N-Methyltaurine

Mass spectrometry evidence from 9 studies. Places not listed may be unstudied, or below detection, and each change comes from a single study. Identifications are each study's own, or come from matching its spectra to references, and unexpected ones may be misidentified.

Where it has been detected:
- blood plasma (Homo sapiens); 5 studies
- urine (Homo sapiens); 2 studies
- feces (Homo sapiens); 1 study
- sea ice (microbial community); 1 study

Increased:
- 4-day vegetarian diet vs habitual omnivorous diet [blood plasma of healthy omnivorous adult women]: 2.5-fold (n=35)
- 4-day vegetarian diet vs habitual omnivorous diet [urine of healthy omnivorous adult women]: 2.6-fold (n=35)

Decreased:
- obesity without neuropathy vs lean controls [blood plasma of obese adults vs blood plasma of lean adults without neuropathy]: 2.1-fold (n=43)